== Bos taurus CGREF1 (Cell growth regulator with EF-hand domain 1) ==

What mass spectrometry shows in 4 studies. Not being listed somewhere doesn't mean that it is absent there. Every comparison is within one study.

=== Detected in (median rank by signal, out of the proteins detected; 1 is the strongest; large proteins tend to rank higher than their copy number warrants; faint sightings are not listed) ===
  submandibular gland  no. 930 of 3100 (1 study)
  embryo  no. 1200 of 1700 (1 study)
  anterior pituitary  no. 2200 of 3800 (1 study)

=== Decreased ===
  culture medium of knee articular cartilage explants from 1-2-week-old calves | TNFα/IL-6/sIL-6R cytokines vs untreated | 8x (n=3)
  culture medium of knee articular cartilage explants from 1-2-week-old calves | injury plus cytokines vs untreated | 5.9x (n=3)